**ureA – Urease subunit gamma, Bacillus subtilis [P75030]**

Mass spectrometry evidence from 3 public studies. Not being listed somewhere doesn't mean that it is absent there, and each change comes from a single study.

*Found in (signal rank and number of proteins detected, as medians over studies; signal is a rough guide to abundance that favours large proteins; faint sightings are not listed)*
pellicle biofilm: #1100 of 2500 (1 study)
spores and germinating cells: #970 of 1500 (1 study)
cultured cells: #1000 of 1600 (1 study)

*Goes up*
pellicle biofilm of Bacillus subtilis NCIB 3610 | 20 h vs 8 h of biofilm growth | 4.8-fold (n=3)
pellicle biofilm of Bacillus subtilis NCIB 3610 | 32 h vs 8 h of biofilm growth | 4.2-fold (n=3)